LPE 18:2_0:0

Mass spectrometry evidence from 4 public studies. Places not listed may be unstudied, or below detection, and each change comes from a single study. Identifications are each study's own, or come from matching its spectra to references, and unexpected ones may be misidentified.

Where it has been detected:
  blood plasma (Homo sapiens) | 3 studies
  blood serum (Homo sapiens) | 1 study
  blood plasma (Mus musculus) | 1 study

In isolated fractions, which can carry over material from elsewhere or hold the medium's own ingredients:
  platelets, platelet releasate (Homo sapiens) | 1 study

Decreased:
  releasate supernatant of size-exclusion-purified human blood platelets; 1 µM ionomycin (15 min) vs DMSO vehicle control: 6.2x (n=24)